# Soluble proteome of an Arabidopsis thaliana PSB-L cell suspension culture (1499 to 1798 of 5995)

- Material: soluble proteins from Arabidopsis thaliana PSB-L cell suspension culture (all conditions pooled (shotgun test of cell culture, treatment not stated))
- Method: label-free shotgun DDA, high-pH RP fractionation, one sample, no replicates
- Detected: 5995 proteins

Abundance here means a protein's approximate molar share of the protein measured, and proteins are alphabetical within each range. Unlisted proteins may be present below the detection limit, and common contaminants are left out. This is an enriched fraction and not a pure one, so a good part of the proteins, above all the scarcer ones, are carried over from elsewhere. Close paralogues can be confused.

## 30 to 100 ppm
gene_name,protein,annotated_in
4CLL7,4-coumarate--CoA ligase-like 7,peroxisome
AAC2,"ADP,ATP carrier protein 2, mitochondrial",mitochondrion
ABCI7,"Protein ABCI7, chloroplastic",plastid and chloroplast
ACC2,Acetyl-CoA carboxylase 2,cytoplasm and cytosol
ACLA-3,ATP-citrate synthase alpha chain protein 3,cytoplasm and cytosol
ACR12,ACT domain-containing protein ACR12,plastid and chloroplast
ADT2,"Arogenate dehydratase/prephenate dehydratase 2, chloroplastic",plastid and chloroplast
AGAL3,Alpha-galactosidase 3,secreted and cell wall
AGT1,Serine--glyoxylate aminotransferase,peroxisome
AHP3,Histidine-containing phosphotransfer protein 3,cytoplasm and cytosol
AIG2A,Protein AIG2 A,
AL6,PHD finger protein ALFIN-LIKE 6,nucleus
ALF4,Aberrant root formation protein 4,nucleus
ALY2,THO complex subunit 4B,nucleus and nucleoplasm
ALY4,THO complex subunit 4D,nucleus and nucleoplasm
AMSH3,AMSH-like ubiquitin thioesterase 3,membrane and cytoplasm
AOR,"NADPH-dependent alkenal/one oxidoreductase, chloroplastic",plastid and chloroplast
APL2,"Glucose-1-phosphate adenylyltransferase large subunit 2, chloroplastic",plastid and chloroplast
APUM24,Pumilio homolog 24,nucleus and nucleolus
APX3,L-ascorbate peroxidase 3,peroxisome and glyoxysome membrane
ARFC1,ADP-ribosylation factor C1,
ASA1,"Anthranilate synthase alpha subunit 1, chloroplastic",plastid and chloroplast
ASB2,"Anthranilate synthase beta subunit 2, chloroplastic",plastid and chloroplast
At1g01800,AT1G01800 protein,
At1g03350,BSD domain-containing protein,
At1g08110,Lactoylglutathione lyase,
At1g14300,Protein HGH1 homolog,
At1g15730,At1g15730/F7H2_7,
At1g15790,F7H2.13 protein,
At1g16350,Inosine-5'-monophosphate dehydrogenase 2,cytoplasm
At1g19130,RmlC-like jelly roll fold protein,
At1g23180,ARM repeat superfamily protein,
At1g33780,"Electron transporter, putative (DUF179)",
At1g34570,"Essential protein Yae1, N-terminal",
At1g36280,Adenylosuccinate lyase,
At1g43860,At1g43860,
At1g50380,Prolyl endopeptidase,
At1g52360,Coatomer subunit beta'-2,cytoplasm and Golgi
At1g60070,AP-1 complex subunit gamma-2,Golgi and cytoplasmic vesicle
At1g60080,Ribosomal RNA-processing protein 43,
At1g60770,Large ribosomal subunit protein mL101 (rPPR4),mitochondrion
At1g62850,Class I peptide chain release factor,
At1g79990,Coatomer subunit beta'-1,cytoplasm and Golgi
At2g03270,DNA helicase,
At2g16940,At2g16940,
At2g17350,At2g17350,
At2g20060,Large ribosomal subunit protein uL4m,
At2g25280,AmmeMemoRadiSam system protein B,
At2g25355,Ribosomal RNA-processing protein 40,
At2g27680,At2g27680/F15K20.22,
At2g28450,Zinc finger CCCH domain-containing protein 24,
At2g34970,Translation initiation factor eIF2B subunit epsilon,
At2g35440,Catalytic/ hydrolase,
At2g37020,Translin family protein,
At2g37400,At2g37400,
At2g40600,Appr-1-p processing enzyme family protein,
At2g45300,"3-phosphoshikimate 1-carboxyvinyltransferase, chloroplastic",plastid and chloroplast
At3g04780,PITH domain-containing protein At3g04780,
At3g12390,Nascent polypeptide-associated complex subunit alpha-like protein 1,
At3g13990,"Dentin sialophosphoprotein, putative (DUF1296)",
At3g18240,AT3g18240,
At3g18790,AT3G18790 protein,
At3g21540,Transducin family protein / WD-40 repeat family protein,
At3g25940,DNA-directed RNA polymerase subunit,
At3g28785,Mutator-like transposase,
At3g48250,"Pentatricopeptide repeat-containing protein At3g48250, chloroplastic",plastid and chloroplast
At3g50520,Phosphoglycerate mutase-like protein 4,
At3g52570,AT3g52570/F22O6_50,
At3g53560,Tetratricopeptide repeat (TPR)-like superfamily protein,
At3g56120,tRNA (guanine(37)-N(1))-methyltransferase 1,mitochondrion and nucleus
At4g01990,"Pentatricopeptide repeat-containing protein At4g01990, mitochondrial",mitochondrion
At4g04940,Putative WD-repeat membrane protein,
At4g21110,AT4g21110/F7J7_50,
At4g22285,Ubiquitin C-terminal hydrolases superfamily protein,
At4g22300,Probable carboxylesterase SOBER1-like,
At4g23620,"Ribosomal protein L25/Gln-tRNA synthetase, anti-codon-binding domain-containing protein",
At5g05990,AT5g05990/K18J17_19,
At5g13360,Auxin reponsive-like protein,
At5g14240,Thioredoxin superfamily protein,
At5g16060,COX assembly mitochondrial protein,
At5g18400,Anamorsin homolog,cytoplasm and mitochondrion
At5g18550,Zinc finger CCCH domain-containing protein 58,nucleus
At5g20550,2-oxoglutarate (2OG) and Fe(II)-dependent oxygenase superfamily protein,
At5g25070,Neurofilament light protein,
At5g25270,Ubiquitin-like superfamily protein,
At5g26760,Putative RNA polymerase II subunit B1 CTD phosphatase RPAP2 homolog,nucleus
At5g38840,Kanadaptin-like protein,
At5g44320,Eukaryotic translation initiation factor 3 subunit D,
At5g49555,Pyridine nucleotide-disulfide oxidoreductase domain-containing protein 2,
At5g58110,AT5g58110/k21l19_90,
At5g64460,Phosphoglycerate mutase-like protein 1,
At5g66090,Cell wall integrity/stress response component,
At5g66420,AT5G66420 protein,
ATHX,"Thioredoxin X, chloroplastic",plastid and chloroplast
ATJ2,Chaperone protein dnaJ 2,membrane
B''GAMMA/B''BETA,Probable serine/threonine protein phosphatase 2A regulatory subunit B''gamma,cytoplasm and nucleus
BPL1,Putative RRM-containing protein,
BRIX1-1,Ribosome biogenesis protein BRX1 homolog 1,nucleus and nucleolus
C7A10.940,At4g36420/C7A10_940,
CCT6B,T-complex protein 1 subunit zeta 2,cytoplasm
CDC48D,Cell division control protein 48 homolog D,nucleus and cytoplasm
CDKB1-1,Cyclin-dependent kinase B1-1,nucleus
CGLD11,Uncharacterized protein,
CHC2,Clathrin heavy chain 2,cytoplasmic vesicle membrane and membrane
CHLH,"Magnesium-chelatase subunit ChlH, chloroplastic",plastid and chloroplast
CITRX,"Thioredoxin-like protein CITRX, chloroplastic",plastid and chloroplast
CKA1,Casein kinase II subunit alpha-1,nucleus and nucleolus
CLMP1,Protein CLMP1,cytoplasm
CLPP4,"ATP-dependent Clp protease proteolytic subunit 4, chloroplastic",plastid and chloroplast
CM1,"Chorismate mutase 1, chloroplastic",plastid and chloroplast
COQ9,Ubiquinone biosynthesis protein,
CPK4,Calcium-dependent protein kinase 4,cytoplasm and nucleus
CPSF100,Cleavage and polyadenylation specificity factor subunit 2,nucleus and cytoplasm
CSE,Caffeoylshikimate esterase,cell membrane
CSP1,Cold shock protein 1,nucleus and cytoplasm
CSP41A,"Chloroplast stem-loop binding protein of 41 kDa a, chloroplastic",plastid and chloroplast
CSY2,"Citrate synthase 2, peroxisomal",peroxisome
D14,Strigolactone esterase D14,cytoplasm and nucleus
DCD,"Bifunctional D-cysteine desulfhydrase/1-aminocyclopropane-1-carboxylate deaminase, mitochondrial",mitochondrion
DDB1B,DNA damage-binding protein 1b,nucleus
DEGP7,Protease Do-like 7,cytoplasm
DEGP9,Protease Do-like 9,nucleus
DELTA-OAT,"Ornithine aminotransferase, mitochondrial",mitochondrion
DL4070W,Uncharacterized protein,
DRG3,Developmentally-regulated G-protein 3,
EBP2,Probable rRNA-processing protein EBP2 homolog,nucleus and nucleolus
ECT3,YTH domain-containing protein ECT3,cytoplasm
EIF4A1,Eukaryotic initiation factor 4A-1,cytoplasm
ELP2,Elongator complex protein 2,cytoplasm and nucleus
EMB140,EMBRYO DEFECTIVE 140,
EMB2761,"Threonine--tRNA ligase, chloroplastic/mitochondrial 2",plastid and chloroplast
EMB2785,Elongation factor family protein,
F1P2.140,Alpha/beta-Hydrolases superfamily protein,
F24G16.250,"Nucleic acid-binding, OB-fold-like protein",
F24I3.80,At3g57000,
F27H5_130,Palmitoyl-protein thioesterase 1,
F2A19.140,AT3g61540/F2A19_140,
F7F23.11,GrpE protein homolog,
FEN1,Flap endonuclease 1,nucleus and nucleolus
FLA8,Fasciclin-like arabinogalactan protein 8,cell membrane
FTSZ2-1,"Cell division protein FtsZ homolog 2-1, chloroplastic",plastid and chloroplast
FYPP1,Phytochrome-associated serine/threonine-protein phosphatase 1,cytoplasm
G6PD5,"Glucose-6-phosphate 1-dehydrogenase 5, cytoplasmic",cytoplasm and cytosol
GC6,Golgin candidate 6,Golgi
GCD1,Small ribosomal subunit protein mS75,mitochondrion
GER2,Putative GDP-L-fucose synthase 2,
GET3B,ATPase GET3B,plastid and chloroplast
GLCNAC1PUT1,UDP-N-acetylglucosamine diphosphorylase 1,
GLDH,"L-galactono-1,4-lactone dehydrogenase, mitochondrial",mitochondrion
GLO2,Glycolate oxidase 2,peroxisome
GLPK,Glycerol kinase,cytoplasm and cytosol
GSTL2,"Glutathione S-transferase L2, chloroplastic",plastid and chloroplast
HCF101,"Fe-S cluster assembly factor HCF101, chloroplastic",plastid and chloroplast
HCF136,"Photosystem II stability/assembly factor HCF136, chloroplastic",plastid and chloroplast
HDT1,Histone deacetylase HDT1,nucleus and nucleolus
HINT,HISTIDINE TRIAD NUCLEOTIDE-BINDING 2,
HPD,4-hydroxyphenylpyruvate dioxygenase,cytoplasm
HSP70-4,Heat shock 70 kDa protein 4,cytoplasm and cytosol
ILA,Protein ILITYHIA,
IMB4,ARM repeat superfamily protein,
IPK2a,Inositol polyphosphate multikinase alpha,nucleus and cell membrane
IPS2,Inositol-3-phosphate synthase isozyme 2,cytoplasm
ISE4,RuvB-like helicase,
ISU1,Iron-sulfur cluster assembly protein 1,mitochondrion and cytoplasm
IWS1,Protein IWS1 homolog 1,nucleus
JMJ22,Arginine-specific demethylase JMJ22,nucleus
KAS,"3-oxoacyl-[acyl-carrier-protein] synthase, mitochondrial",mitochondrion
KING1,SNF1-related protein kinase regulatory subunit gamma-1,mitochondrion
LFNR1,"Ferredoxin--NADP reductase, leaf isozyme 1, chloroplastic",plastid and chloroplast
LGALDH,L-galactose dehydrogenase,
LIP1P,"Lipoyl synthase, chloroplastic",plastid and chloroplast
MMT1,Methionine S-methyltransferase,cytoplasm
MNC6.16,At5g53620,
MOCS3,Adenylyltransferase and sulfurtransferase MOCS3,cytoplasm
MPK6,Mitogen-activated protein kinase 6,cytoplasm and nucleus
MPT3,"Mitochondrial phosphate carrier protein 3, mitochondrial",mitochondrion
MRPL11,Large ribosomal subunit protein uL11m,
MSRA3,Peptide methionine sulfoxide reductase A3,cytoplasm and cytosol
MTI20.21,26S proteasome regulatory subunit,
MTN1,5'-methylthioadenosine nucleosidase,
MUG13.8,Cystatin/monellin superfamily protein,
MVD2,"Diphosphomevalonate decarboxylase MVD2, peroxisomal",peroxisome
NAD-ME1,"NAD-dependent malic enzyme 1, mitochondrial",mitochondrion
NAD-ME2,"NAD-dependent malic enzyme 2, mitochondrial",mitochondrion
NAD9,NADH dehydrogenase [ubiquinone] iron-sulfur protein 3,mitochondrion
NAPRT1,Nicotinate phosphoribosyltransferase 1,
NCBP,Eukaryotic translation initiation factor NCBP,
NIFU4,"NifU-like protein 4, mitochondrial",mitochondrion
NIT4,Bifunctional nitrilase/nitrile hydratase NIT4,cell membrane
NLP2,"Deaminated glutathione amidase, chloroplastic/cytosolic",plastid and chloroplast
NOC2,Nucleolar complex-associated protein 2,nucleus and nucleolus
NRPB10/NRPB10L,"DNA-directed RNA polymerases II, IV and V subunit 10",nucleus
OMTF3,S-adenosyl-L-methionine-dependent methyltransferases superfamily protein,
OTU1,OVARIAN TUMOR DOMAIN-containing deubiquitinating enzyme 1,
OVA3,"Glutamate--tRNA ligase, chloroplastic/mitochondrial",plastid and chloroplast
OVA5,"Lysine--tRNA ligase, chloroplastic/mitochondrial",plastid and chloroplast
OXP1,5-oxoprolinase 1,cytoplasm
PANK2,Pantothenate kinase 2,
PATL1,Patellin-1,membrane and cytoplasm
PATL3,Patellin-3,membrane and cytoplasm
PCBER1,Phenylcoumaran benzylic ether reductase 1,
PCP2,F6A14.6 protein,
PDIL1-3,Protein disulfide isomerase-like 1-3,endoplasmic reticulum
PEG6,Uncharacterized protein,
PFP-ALPHA1,Pyrophosphate--fructose 6-phosphate 1-phosphotransferase subunit alpha 1,cytoplasm
PGDH2,"D-3-phosphoglycerate dehydrogenase 2, chloroplastic",plastid and chloroplast
PP4R2L,Serine/threonine-protein phosphatase 4 regulatory subunit-like protein,
PROC1,Pyrroline-5-carboxylate reductase,cytoplasm
PRP31,U4/U6 small nuclear ribonucleoprotein Prp31 homolog,nucleus and cajal body
PRS5,"Ribose-phosphate pyrophosphokinase 5, chloroplastic",plastid and chloroplast
PSAT2,"Phosphoserine aminotransferase 2, chloroplastic",plastid and chloroplast
PSBO1,"Oxygen-evolving enhancer protein 1-1, chloroplastic",plastid and chloroplast
PUX9,Plant UBX domain-containing protein 9,
PYD3,Beta-ureidopropionase,cytoplasm
QS,"Quinolinate synthase, chloroplastic",plastid and chloroplast
RABA1C,Ras-related protein RABA1c,cell membrane
RANGAP2,RAN GTPase-activating protein 2,cytoplasm and nucleus
RBP47A,Polyadenylate-binding protein RBP47A,nucleus and cytoplasmic granule
RBP47B',Polyadenylate-binding protein RBP47B',nucleus and cytoplasmic granule
RD21A,Cysteine proteinase RD21A,vacuole and Golgi
RDM1,Protein RDM1,nucleus and nucleoplasm
REP,Rab escort protein 1,cytoplasm
RGTA1,Geranylgeranyl transferase type-2 subunit alpha 1,
RH16,DEAD-box ATP-dependent RNA helicase 16,
RH37,DEAD-box ATP-dependent RNA helicase 37,
RH6,DEAD-box ATP-dependent RNA helicase 6,cytoplasm and p-body
RHM3,"Trifunctional UDP-glucose 4,6-dehydratase/UDP-4-keto-6-deoxy-D-glucose 3,5-epimerase/UDP-4-keto-L-rhamnose-reductase RHM3",
RIBA1,"Bifunctional riboflavin biosynthesis protein RIBA 1, chloroplastic",plastid and chloroplast
RLPH2,Tyrosine-protein phosphatase RLPH2,cytoplasm and cytosol
RMD5,Protein RMD5 homolog,cytoplasm
RNP1,Heterogeneous nuclear ribonucleoprotein 1,nucleus and cytoplasm
RPL1,Large ribosomal subunit protein uL1c,plastid and chloroplast
RPL18AC,Large ribosomal subunit protein eL20x,
RPL21M,Large ribosomal subunit protein bL21m,mitochondrion
RPL22B,Large ribosomal subunit protein eL22z,
RPL28A,Large ribosomal subunit protein eL28z,cytoplasm and nucleus
RPL31C/RPL31B/RPL31A,Large ribosomal subunit protein eL31x,
RPL9,Large ribosomal subunit protein bL9c,plastid and chloroplast
RPN3B,26S proteasome non-ATPase regulatory subunit 3 homolog B,
rps18,Small ribosomal subunit protein bS18c,plastid and chloroplast
rps3,Small ribosomal subunit protein uS3c,plastid and chloroplast
RRP41,Exosome complex component RRP41 homolog,cytoplasm and nucleus
RRP41L,Exosome complex component RRP41-like,cytoplasm and nucleus
RS41,Serine/arginine-rich splicing factor RS41,nucleus
RSZ22,Serine/arginine-rich splicing factor RSZ22,nucleus and nucleolus
SAM1,S-adenosylmethionine synthase 1,cytoplasm
SEC221,25.3 kDa vesicle transport protein SEC22-1,Golgi and endoplasmic reticulum
SEC24A,Protein transport protein SEC24 A,cytoplasmic vesicle and copii-coated vesicle membrane
SHM2,"Serine hydroxymethyltransferase 2, mitochondrial",mitochondrion
SLP1,SPFH/Band 7/PHB domain-containing membrane-associated protein family,
SMD3B,Small nuclear ribonucleoprotein SmD3b,cytoplasm and cytosol
SPS3,"Solanesyl diphosphate synthase 3, chloroplastic/mitochondrial",plastid and chloroplast
SWA2,Protein SLOW WALKER 2,nucleus and nucleolus
SYNO,"Asparagine--tRNA ligase, chloroplastic/mitochondrial",plastid and chloroplast
T16L24.200,Large ribosomal subunit protein mL43,
T20N10_10,Ribosomal protein L1p/L10e family,
T5E8_40,At5g09240,
T6D9_70,Hydrolase family protein / HAD-superfamily protein,
TDX,TPR repeat-containing thioredoxin TDX,
TEB,Protein TEEBE,secreted and cell wall
TH1,"Thiamine biosynthetic bifunctional enzyme TH1, chloroplastic",plastid and chloroplast
THIM,Hydroxyethylthiazole kinase,
TK1B,Thymidine kinase b,cytoplasm
TMN9,Transmembrane 9 superfamily member 9,endosome membrane and Golgi
TOL9,TOM1-like protein 9,cytoplasm and membrane
TOM40-1,Mitochondrial import receptor subunit TOM40-1,mitochondrion
TOPP1,Serine/threonine-protein phosphatase PP1 isozyme 1,nucleus and cytoplasm
TOPP3,Serine/threonine-protein phosphatase PP1 isozyme 3,nucleus and cytoplasm
TOPP6,Serine/threonine-protein phosphatase PP1 isozyme 6,nucleus and cytoplasm
TPR10,Ankyrin repeat family protein,
TRAPPC3,Trafficking protein particle complex subunit,
TRM11,tRNA (guanine(10)-N(2))-methyltransferase,
TRM112B,Multifunctional methyltransferase subunit TRM112 homolog B,
TRPA1,Tryptophan synthase alpha chain,cytoplasm
TRX2,Thioredoxin H2,cytoplasm and mitochondrion
TRXM2,"Thioredoxin M2, chloroplastic",plastid and chloroplast
TUBB8,Tubulin beta-8 chain,cytoplasm and cytoskeleton
TUBG1,Tubulin gamma-1 chain,cytoplasm and cytoskeleton
U2B'',U2 small nuclear ribonucleoprotein B'',nucleus and cajal body
UBA2C,UBP1-associated protein 2C,nucleus
UGD4,UDP-glucose 6-dehydrogenase 4,
UGE1,Bifunctional UDP-glucose 4-epimerase and UDP-xylose 4-epimerase 1,cytoplasm
UGE4,UDP-glucose 4-epimerase 4,cytoplasm and Golgi
UGT74B1,UDP-glycosyltransferase 74B1,
UGT76C2,UDP-glycosyltransferase 76C2,
UGT87A2,UDP-glycosyltransferase 87A2,
UGT92A1,UDP-glycosyltransferase 92A1,
UKL2,"Uridine/cytidine kinase UKL1, chloroplastic",plastid and chloroplast
UNE6,LUC7 related protein,
UPF1,Regulator of nonsense transcripts 1 homolog,cytoplasm and p-body
URM1-1,Ubiquitin-related modifier 1 homolog 1,cytoplasm
USP,UDP-sugar pyrophosphorylase,
UXS2,UDP-glucuronic acid decarboxylase 2,Golgi
VHA-D,V-type proton ATPase subunit D,vacuole
VIP3,WD repeat-containing protein VIP3,nucleus and cytoplasm
VPS53,Vacuolar protein sorting-associated protein 53 A,cytoplasm and Golgi
WDR5A,COMPASS-like H3K4 histone methylase component WDR5A,nucleus
XCT,Protein XAP5 CIRCADIAN TIMEKEEPER,nucleus
XK2,Xylulose kinase 2,cytoplasm
XYLA,Xylose isomerase,